**TG 16:0_33:3**

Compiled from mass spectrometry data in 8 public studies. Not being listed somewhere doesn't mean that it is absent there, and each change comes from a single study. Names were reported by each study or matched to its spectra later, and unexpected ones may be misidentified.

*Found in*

• blood plasma (Homo sapiens) [3 studies]
• blood serum (Homo sapiens) [1 study]
• umbilical cord blood plasma (Homo sapiens) [1 study]
• A549 cells (Homo sapiens) [1 study]
• liver (Mus musculus) [1 study]

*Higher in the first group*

• TLR2 ligand (48 h) vs no ligand, both preloaded with acetylated LDL, in bone marrow-derived macrophages from male C57BL/6J mice: 2.2x (n=4)
• TLR3 ligand (48 h) vs no ligand, both preloaded with acetylated LDL, in bone marrow-derived macrophages from male C57BL/6J mice: 3.6x (n=4)
• TLR4 ligand (48 h) vs no ligand, both preloaded with acetylated LDL, in bone marrow-derived macrophages from male C57BL/6J mice: 7.9x (n=4)
• TLR7 ligand (48 h) vs no ligand, both preloaded with acetylated LDL, in bone marrow-derived macrophages from male C57BL/6J mice: 8.5x (n=4)
• TLR9 ligand (48 h) vs no ligand, both preloaded with acetylated LDL, in bone marrow-derived macrophages from male C57BL/6J mice: 2.7x (n=4)